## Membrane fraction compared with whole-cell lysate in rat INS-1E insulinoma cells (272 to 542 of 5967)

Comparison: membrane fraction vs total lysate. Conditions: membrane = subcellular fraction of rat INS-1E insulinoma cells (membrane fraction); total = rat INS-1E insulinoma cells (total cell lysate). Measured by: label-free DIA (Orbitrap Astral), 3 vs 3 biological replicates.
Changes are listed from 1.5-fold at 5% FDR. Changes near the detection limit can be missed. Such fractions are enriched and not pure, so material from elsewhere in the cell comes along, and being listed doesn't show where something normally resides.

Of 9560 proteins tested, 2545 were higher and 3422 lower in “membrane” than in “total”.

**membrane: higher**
Symbol	Accession	Name	Factor	Replicates agreeing
Parp1	P27008	Poly [ADP-ribose] polymerase 1	2.9x	3/3
Mff	A0A0G2K8F3	Mitochondrial fission factor	2.9x	3/3
Serping1	Q6P734	Plasma protease C1 inhibitor	2.9x	2/2
Msmo1	O35532	Methylsterol monooxygenase 1	2.9x	3/3
Brd3	B5DF71	Bromodomain containing 3	2.9x	3/3
Sdf4	Q91ZS3	45 kDa calcium-binding protein	2.9x	3/3
Ssr1	A0A0G2K075	Translocon-associated protein subunit alpha	2.9x	3/3
Scd2	Q6P7B9	Stearoyl-CoA desaturase 2	2.9x	3/3
Ei24	Q4KM77	Etoposide-induced protein 2.4 homolog	2.9x	3/3
Gas2l3	A0A8I6AL26	Growth arrest-specific 2 like 3	2.9x	3/3
Rnf121	A0A8I6AJW1	Ring finger protein 121	2.9x	3/3
Tfpt	Q9JMG6	TCF3 fusion partner homolog	2.9x	3/3
Hmgxb4	A0ABK0LC40	HMG-box containing 4	2.9x	3/3
Mgarp	D4A4W7	Mitochondria-localized glutamic acid-rich protein	2.9x	2/2
Supt16h	D4A4J0	FACT complex subunit	2.9x	3/3
Igsf1	Q925N6	Immunoglobulin superfamily member 1	2.9x	3/3
Noa1	A0A0G2K602	Nitric oxide associated 1	2.9x	3/3
Brd8	E9PTN1	Bromodomain-containing protein 8	2.9x	3/3
Srd5a3	Q5RJM1	Polyprenal reductase	2.9x	3/3
Tlcd3a	A0A8I5ZT44	TLC domain containing 3A	2.9x	3/3
Hmgn5	B4F777	High mobility group nucleosome-binding domain-containing protein 5	2.9x	3/3
Vrk1	A0A8I5XW39	non-specific serine/threonine protein kinase	2.8x	3/3
Timm10b	Q9R1B1	Mitochondrial import inner membrane translocase subunit Tim10 B	2.8x	3/3
Mrm3	D3ZQG0	Mitochondrial rRNA methyltransferase 3	2.8x	3/3
Sinhcaf	B4F781	SIN3-HDAC complex associated factor	2.8x	3/3
Sp4	A0ABK0LYA9	Sp4 transcription factor	2.8x	3/3
Tmem14c	B0BNJ9	Transmembrane protein 14C	2.8x	3/3
Prelid1	A0ABK0LBH0	PRELI domain containing 1	2.8x	3/3
Tmem208	A0A8I6AGY1	Transmembrane protein 208	2.8x	3/3
Nhp2	A6HE60	H/ACA ribonucleoprotein complex subunit 2	2.8x	3/3
Atp5f1d	G3V7Y3	ATP synthase F(1) complex subunit delta, mitochondrial	2.8x	3/3
Tmem107	A0ABK0L6D5	Transmembrane protein 107	2.8x	3/3
Auh	F1LU71	Methylglutaconyl-CoA hydratase, mitochondrial	2.8x	3/3
Pigw	Q7TSN4	Glucosaminyl-phosphatidylinositol-acyltransferase PIGW	2.8x	3/3
Creb3l1	Q66HA2	Cyclic AMP-responsive element-binding protein 3-like protein 1	2.8x	3/3
Cryzl2	B0BNC9	Quinone oxidoreductase-like protein 2	2.8x	3/3
Tmem115	D3ZE59	Transmembrane protein 115	2.8x	3/3
Mrps10	A0A8I6ALP1	Small ribosomal subunit protein uS10m	2.8x	3/3
Nus1	D3ZFM4	Dehydrodolichyl diphosphate synthase complex subunit NUS1	2.8x	3/3
Chgb	A0A8L2QFU5	Secretogranin-1	2.8x	3/3
Icmt	Q9WVM4	Protein-S-isoprenylcysteine O-methyltransferase	2.8x	3/3
Nsun3	A0A8I6AA97	NOP2/Sun RNA methyltransferase 3	2.8x	3/3
Mtfmt	Q5I0C5	Methionyl-tRNA formyltransferase, mitochondrial	2.8x	3/3
Mboat1	A0ABK0L426	Membrane bound O-acyltransferase domain containing 1	2.8x	3/3
Polr1g	D4ADE7	DNA-directed RNA polymerase I subunit RPA34	2.8x	3/3
Nfib	O70186	Nuclear factor 1	2.8x	3/3
Zdhhc16	A0JPI5	Palmitoyltransferase	2.8x	3/3
Foxn3	D3ZIJ7	Forkhead box protein N3	2.8x	3/3
Q6AY72	Q6AY72	UPF0449 protein C19orf25 homolog	2.7x	3/3
Tram2	A0ABK0L326	Translocation associated membrane protein 2	2.7x	3/3
Slc25a31	A0ABK0LYI4	ADP/ATP translocase	2.7x	3/3
Hemk1	A6I2W7	peptide chain release factor N(5)-glutamine methyltransferase	2.7x	3/3
Fam177a1	A0A8I5Y661	Family with sequence similarity 177, member A1	2.7x	3/3
Bnip3l	A0A8I6AG85	BCL2 interacting protein 3 like	2.7x	3/3
Gtpbp8	Q5BK22	GTP-binding protein 8	2.7x	3/3
Sema6b	O70141	Semaphorin-6B	2.7x	3/3
Rhbdd3	Q642B3	Rhomboid domain-containing protein 3	2.7x	3/3
Ssr3	Q08013	Translocon-associated protein subunit gamma	2.7x	3/3
Abcd4	A0A8I5ZKA9	ATP binding cassette subfamily D member 4	2.7x	2/2
Triqk	Q5EB66	Triple QxxK/R motif-containing protein	2.7x	3/3
Xbp1	A0A140TAA7	X-box-binding protein 1	2.7x	3/3
Rce1	B0BMW8	CAAX prenyl protease 2	2.7x	3/3
Asic1	P55926	Acid-sensing ion channel 1	2.7x	3/3
Idh3g	A0A8I6AU67	Isocitrate dehydrogenase	2.7x	3/3
Mbd6	D3ZCX1	Methyl-CpG binding domain protein 6	2.7x	3/3
Med21	A0A8I5ZZK3	Mediator of RNA polymerase II transcription subunit 21	2.7x	3/3
Zdhhc13	E9PU37	Palmitoyltransferase	2.7x	3/3
Gtpbp10	D4A3U1	GTP-binding protein 10	2.7x	3/3
Thoc5	A0A8L2Q5G3	THO complex subunit 5	2.7x	3/3
C17h5orf24	M0R469	Similar to human chromosome 5 open reading frame 24	2.7x	3/3
Polr1e	B0BN64	RNA polymerase I subunit E	2.7x	3/3
Zfp394	A0ABZ3NNE7	ATP synthase membrane subunit f	2.7x	3/3
Aff4	A0A8I6GGV9	ALF transcription elongation factor 4	2.7x	3/3
Mrps23	D3ZIN7	Small ribosomal subunit protein mS23	2.7x	3/3
Xrcc1	Q9ESZ0	DNA repair protein XRCC1	2.7x	3/3
Pdk3	A6IPZ9	Protein-serine/threonine kinase	2.7x	3/3
Parp2	A0ABK0L6J2	Poly [ADP-ribose] polymerase	2.7x	3/3
Cds1	O35052	Phosphatidate cytidylyltransferase 1	2.7x	3/3
Atf4	Q9ES19	Cyclic AMP-dependent transcription factor ATF-4	2.7x	3/3
Mrpl10	P0C2C4	Large ribosomal subunit protein uL10m	2.7x	3/3
Ssrp1	Q04931	FACT complex subunit SSRP1	2.7x	3/3
Scaf8	A0A0G2K5M7	SR-related CTD-associated factor 8	2.7x	3/3
Vgf	P20156	Neurosecretory protein VGF	2.7x	3/3
Cyp46a1	A0ABK0LFA2	Cytochrome P450, family 46, subfamily a, polypeptide 1	2.7x	3/3
Bdh1	P29147	D-beta-hydroxybutyrate dehydrogenase, mitochondrial	2.6x	3/3
Cux1	A0A8I6G4D0	Homeobox protein cut-like	2.6x	3/3
Scaf4	A0A8L2QMU1	SR-related CTD-associated factor 4	2.6x	3/3
Mpc2	P38718	Mitochondrial pyruvate carrier 2	2.6x	3/3
Hdgfl2	Q925G1	Hepatoma-derived growth factor-related protein 2	2.6x	3/3
Sec63	A0A8I5ZYJ9	SEC63 homolog, protein translocation regulator	2.6x	3/3

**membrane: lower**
Symbol	Accession	Protein	Factor	Replicates agreeing
Ube2m	A0A8I5ZYZ8	Charged multivesicular body protein 2A	43x	3/3
Nudt5	Q6AY63	ADP-sugar pyrophosphatase	43x	3/3
Masp2	A0ABK0M2R6	MBL associated serine protease 2	43x	3/3
Armt1	Q6AYT5	Damage-control phosphatase ARMT1	43x	2/2
Psph	Q5M819	Phosphoserine phosphatase	43x	3/3
Fasn	P12785	Fatty acid synthase	43x	3/3
Pitpna	P16446	Phosphatidylinositol transfer protein alpha isoform	42x	3/3
Lmnb1	G3V7U4	Lamin-B1	42x	3/3
Rnpep	O09175	Aminopeptidase B	42x	3/3
Dpp3	O55096	Dipeptidyl peptidase 3	42x	3/3
Sh3bgrl3	F7FNU3	SH3 domain-binding glutamic acid-rich-like protein 3	42x	3/3
Gstt2	P30713	Glutathione S-transferase theta-2	41x	3/3
Ubxn1	Q499N6	UBX domain-containing protein 1	41x	3/3
Pfas	D4AB17	Phosphoribosylformylglycinamidine synthase	41x	3/3
Ldhb	P42123	L-lactate dehydrogenase B chain	41x	3/3
Ppid	A0A8I6GKS0	Peptidyl-prolyl cis-trans isomerase D	41x	3/3
Gck	P17712	Hexokinase-4	41x	3/3
Cbr1	P47727	Carbonyl reductase [NADPH] 1	41x	3/3
Eef1akmt2	D4A7N2	EEF1A lysine methyltransferase 2	41x	2/2
Ube2i	P63281	SUMO-conjugating enzyme UBC9	41x	3/3
C13h2orf76	A0ABK0LT92	Similar to chromosome 2 open reading frame 76	40x	3/3
LOC108352348	E9PTN6	Glyceraldehyde-3-phosphate dehydrogenase	40x	3/3
Pnp	P85973	Purine nucleoside phosphorylase	40x	3/3
Mvk	P17256	Mevalonate kinase	40x	2/2
Tpt1	P63029	Translationally-controlled tumor protein	40x	3/3
Abracl	A0ABK0LMJ6	Costars family protein ABRACL	40x	3/3
Tagln2	Q5XFX0	Transgelin-2	39x	3/3
Me1	P13697	NADP-dependent malic enzyme	39x	3/3
Asns	P49088	Asparagine synthetase [glutamine-hydrolyzing]	39x	3/3
Mvd	Q62967	Diphosphomevalonate decarboxylase	39x	3/3
Gstt1	Q01579	Glutathione S-transferase theta-1	39x	2/2
Stard10	A0A0G2KB11	START domain-containing protein 10	38x	3/3
Pklr	P12928	Pyruvate kinase PKLR	38x	3/3
Gapdh	E9PTV9	Glyceraldehyde-3-phosphate dehydrogenase	38x	3/3
Prep	O70196	Prolyl endopeptidase	38x	3/3
Nagk	P81799	N-acetyl-D-glucosamine kinase	38x	2/2
Mdh1	O88989	Malate dehydrogenase, cytoplasmic	37x	3/3
Dbi	P11030	Acyl-CoA-binding protein	37x	3/3
Mat2a	P18298	S-adenosylmethionine synthase isoform type-2	37x	3/3
Crk	Q63768	Adapter molecule crk	37x	3/3
Gdi1	P50398	Rab GDP dissociation inhibitor alpha	37x	3/3
Psmg4	A0ABK0LFQ4	Proteasome assembly chaperone 4	37x	2/2
Anxa4	A6IAZ2	Annexin	37x	3/3
Stmn1	P13668	Stathmin	37x	3/3
Fnta	Q5RKJ4	Protein farnesyltransferase/geranylgeranyltransferase type-1 subunit alpha	37x	3/3
Fabp5	P55053	Fatty acid-binding protein 5	37x	3/3
Dusp3	A0ABK0LDS2	Dual specificity protein phosphatase	37x	3/3
Rnh1	E2RUH2	Ribonuclease inhibitor	36x	3/3
Ppm1e	Q80Z30	Protein phosphatase 1E	36x	3/3
Ubfd1	G3V8E4	Ubiquitin family domain containing 1	36x	3/3
Ppme1	Q4FZT2	Protein phosphatase methylesterase 1	36x	3/3
Gspt1	Q6AYD5	G1 to S phase transition 1	36x	3/3
Pebp1	P31044	Phosphatidylethanolamine-binding protein 1	36x	3/3
Urod	B0BN55	Uroporphyrinogen decarboxylase	35x	3/3
Bkgd	Q5U2Q3	Ester hydrolase C11orf54 homolog	35x	3/3
Adss2	D4AEP0	Adenylosuccinate synthetase isozyme 2	35x	3/3
LOC120101528	A0A8I6GI39	Spermidine synthase	35x	3/3
Prdx1l1	A0A0G2K3Z9	Peroxiredoxin-1	35x	3/3
Gnpnat1	A6KDZ8	Glucosamine 6-phosphate N-acetyltransferase	35x	3/3
Usp5	D3ZVQ0	Ubiquitin carboxyl-terminal hydrolase	35x	3/3
Iah1	Q711G3	Isoamyl acetate-hydrolyzing esterase 1 homolog	34x	3/3
Pygb	A0A8I6G9W3	Alpha-1,4 glucan phosphorylase	34x	3/3
Pgd	P85968	6-phosphogluconate dehydrogenase, decarboxylating	34x	3/3
Gart	G3V918	Trifunctional purine biosynthetic protein adenosine-3	34x	3/3
Ppm1b	A6H9I0	Protein phosphatase 1B	34x	3/3
Cpne1	D4A1R8	Copine-1	34x	3/3
Aco1	A0A8I5ZLC2	Aconitase 1	34x	3/3
Uba2	F1LS72	SUMO-activating enzyme subunit 2	34x	3/3
Arl3	P37996	ADP-ribosylation factor-like protein 3	34x	3/3
Crybb3	P02524	Beta-crystallin B3	34x	2/2
Nt5c2	D3ZMY7	Cytosolic purine 5'-nucleotidase	34x	3/3
AABR07025010.1	D3ZGY4	glyceraldehyde-3-phosphate dehydrogenase (phosphorylating)	33x	3/3
Pkm	P11980	Pyruvate kinase PKM	33x	3/3
Prkca	P05696	Protein kinase C alpha type	33x	3/3
Dnm1l	O35303	Dynamin-1-like protein	33x	3/3
Gnpda2	B5DEZ6	Glucosamine-6-phosphate deaminase 2	33x	3/3
Gnpda1	A0A8I6AB87	Glucosamine-6-phosphate isomerase	33x	3/3
Clic1	Q6MG61	Chloride intracellular channel protein 1	33x	3/3
Pgls	P85971	6-phosphogluconolactonase	33x	3/3
Carhsp1	Q9WU49	Calcium-regulated heat stable protein 1	33x	3/3
Ubl5	A0ABK0LJN3	Ubiquitin-like protein 5	33x	3/3
Nedd8	Q71UE8	Ubiquitin-like protein NEDD8	33x	3/3
Tbca	Q6PEC1	Tubulin-specific chaperone A	33x	3/3
Aldoc	P09117	Fructose-bisphosphate aldolase C	32x	3/3
Plec	A0ABK0KYZ1	Plectin	32x	3/3
Lhpp	Q5I0D5	Phospholysine phosphohistidine inorganic pyrophosphate phosphatase	32x	2/2
Acss2	A0A8I6GJ11	Propionate--CoA ligase	32x	2/2
Vcl	P85972	Vinculin	32x	3/3
Aars1	P50475	Alanine--tRNA ligase, cytoplasmic	32x	3/3
Ube2r2	A0A8J8Y4N8	Ubiquitin-conjugating enzyme E2R 2	32x	2/2
Ttll12	D4A1Q9	Tubulin tyrosine ligase like 12	32x	3/3

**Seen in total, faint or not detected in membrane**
Gene name	Protein id	Protein	Replicates detected
Dtd2	A6HBI1	D-aminoacyl-tRNA deacylase 2	3/3
Nadk	A0A8I6AFT7	NAD kinase	3/3
Cyria	A6HAQ2	CYFIP related Rac1 interactor A	3/3
Zfand1	D3ZQI4	AN1-type zinc finger protein 1	3/3
Inpp4b	A0ABK0LWJ6	phosphatidylinositol-3,4-bisphosphate 4-phosphatase	3/3
Gins3	D3Z9I4	DNA replication complex GINS protein PSF3	3/3
Mtrr	Q498R1	Methionine synthase reductase	3/3
Yod1	Q32Q05	Ubiquitin thioesterase OTU1	3/3
Maml1	D4A930	Mastermind-like transcriptional coactivator 1	3/3
Mapk11	D4A3U7	mitogen-activated protein kinase	3/3
Tbc1d2	B5DFA1	TBC1 domain family member 2A	3/3
Ufsp1	A0ABK0LIC3	UFM1-specific peptidase 1	3/3
Gapdh-ps17	D3ZME3	glyceraldehyde-3-phosphate dehydrogenase (phosphorylating)	3/3
Fem1a	Q4V890	Protein fem-1 homolog A	3/3
Rsph1	Q5XFW9	Radial spoke head 1 homolog	3/3
Usp38	D3Z8K5	ubiquitinyl hydrolase 1	3/3
Mkrn2os	A0A8I6ADV6	MKRN2 opposite strand	3/3
Ccdc117	Q5M9G5	Coiled-coil domain-containing protein 117	3/3
Fam118a	A0A0G2K3T5	Family with sequence similarity 118, member A	3/3
Mettl22	D3Z9R2	Methyltransferase 22, Kin17 lysine	3/3
Urm1	A0ABK0M1J9	Ubiquitin-related modifier 1	3/3
Tsc22d2	A0A0G2K4L6	TSC22 domain family, member 2	3/3
Gpcpd1	Q80VJ4	Glycerophosphocholine phosphodiesterase GPCPD1	3/3
Adprm	A0A8L2Q2A8	ADP-ribose/CDP-alcohol diphosphatase, manganese-dependent	3/3
Trim65	D3ZY16	E3 ubiquitin-protein ligase TRIM65	3/3
Cryba2	Q8CGQ0	Beta-crystallin A2	3/3
Gsta4	P14942	Glutathione S-transferase alpha-4	3/3
Cab39l	Q5XIJ7	Calcium binding protein 39-like	3/3
Svbp	Q4KLG3	Small vasohibin-binding protein	3/3
Ptges3l	A0A8I6AJ40	Prostaglandin E synthase 3 like	3/3
Crppa	Q5S6T3	D-ribitol-5-phosphate cytidylyltransferase	3/3
Dnaaf2	Q5FVL7	Protein kintoun	3/3
Lrrc20	F1LUD9	Leucine rich repeat containing 20	3/3
Gamt	P10868	Guanidinoacetate N-methyltransferase	3/3
Rimoc1	A0A0G2JVL5	RAB7A interacting MON1-CCZ1 complex subunit 1	3/3
Fggy	A0A8I6AN02	FGGY carbohydrate kinase domain containing	3/3
Eef1akmt1	A0A096MK28	EEF1A lysine methyltransferase 1	3/3
Dctd	Q5M9G0	Deoxycytidylate deaminase	3/3
Gstcd	A0A8I6AB77	Glutathione S-transferase C-terminal domain-containing protein	3/3
Sat2	A0A0G2K1J8	Spermidine/spermine N1-acetyltransferase family member 2	3/3
Crip1	P63255	Cysteine-rich protein 1	3/3
Cdc25b	P48966	M-phase inducer phosphatase 2	3/3
Scly	Q68FT9	Selenocysteine lyase	3/3
Cptp	Q5XIS2	Ceramide-1-phosphate transfer protein	3/3
Ppp1r14c	Q8R4R9	Protein phosphatase 1 regulatory subunit 14C	3/3
Dalrd3	Q641Y9	DALR anticodon-binding domain-containing protein 3	3/3
Adat3	Q561R2	Probable inactive tRNA-specific adenosine deaminase-like protein 3	3/3
Adprhl1	A0A8J8XAN4	ADP-ribosylhydrolase like 1	3/3
Sgk3	Q8R4V0	Serine/threonine-protein kinase Sgk3	3/3
Elac1	D3ZB91	Zinc phosphodiesterase ELAC protein 1	3/3
Tyw5	D3ZY75	tRNA-yW synthesizing protein 5	3/3
Bid	Q9JLT6	BH3-interacting domain death agonist	3/3
Pde11a	Q8VID6	Dual 3',5'-cyclic-AMP and -GMP phosphodiesterase 11A	3/3
Kctd14	F1M0C4	Potassium channel tetramerization domain containing 14	3/3
Ccdc85b	A0A8I6A834	FOS like 1, AP-1 transcription factor subunit	3/3
Ice2	D3ZIQ8	Interactor of little elongation complex ELL subunit 2	3/3
Zswim9	D3ZHE3	Zinc finger SWIM-type containing 9	3/3
Adss1	M0R629	Adenylosuccinate synthetase isozyme 1	3/3
Nudt15	A0ABK0M3I2	Nudix hydrolase 15	3/3
Ankrd49	B1WC29	Ankrd49 protein	3/3
Prkn	Q9JK66	E3 ubiquitin-protein ligase parkin	3/3
Pfn3	M0RCP6	Profilin-3	3/3
Prmt6	D4A307	Protein arginine N-methyltransferase 6	3/3
Arhgef10	M0R3X3	Rho guanine nucleotide exchange factor 10	3/3
Phkg2	P31325	Phosphorylase b kinase gamma catalytic chain, liver/testis isoform	3/3
Rccd1	A0ABK0LYV3	RCC1 domain containing 1	3/3
Cygb	Q921A4	Cytoglobin	3/3
Ube2w	B5DEI4	Ubiquitin-conjugating enzyme E2 W	3/3
Crocc	A0A8I5ZM97	Ciliary rootlet coiled-coil, rootletin	3/3
Atg10	A0A8I5Y513	Ubiquitin-like-conjugating enzyme ATG10	3/3
Pik3cb	G3V839	Phosphatidylinositol 4,5-bisphosphate 3-kinase catalytic subunit beta isoform	3/3
Ntaq1	Q5BJV9	Protein N-terminal glutamine amidohydrolase	3/3
Asb9	F1M6U5	Ankyrin repeat and SOCS box-containing 9	3/3
Ablim3	A0ABK0LG63	Actin binding LIM protein family, member 3	3/3
Chn2	G3V773	Beta-chimaerin	3/3
Rpusd1	A6HD41	RNA pseudouridine synthase domain containing 1	3/3
Optn	Q8R5M4	Optineurin	3/3
Egln1	P59722	Egl nine homolog 1	3/3
Tab3	F1M1D2	TGF-beta activated kinase 1 (MAP3K7) binding protein 3	3/3
Nek6	P59895	Serine/threonine-protein kinase Nek6	3/3
Fam107b	A0A8I5Y0Q3	Family with sequence similarity 107, member B	3/3
Dync2li1	Q6AY43	Cytoplasmic dynein 2 light intermediate chain 1	3/3
Gas2	G3V857	Growth arrest-specific protein 2	3/3
Mblac1	Q6AYD1	Metallo-beta-lactamase domain-containing protein 1	3/3
Birc2	Q6P6S1	RING-type E3 ubiquitin transferase	3/3
Akr1c3l1	A0A8I5ZMV2	Aldo-keto reductase family 1 member C3-like 1	3/3
Fbxw9	F1MAM1	F-box/WD repeat-containing protein 9	3/3
Ube2q2	D4A1G2	Ubiquitin conjugating enzyme E2 Q2	3/3
Zfp748-ps3	A0A8I6AQN8	Zinc finger protein 950 like 16	3/3
Rnf146	Q5XIK5	E3 ubiquitin-protein ligase RNF146	3/3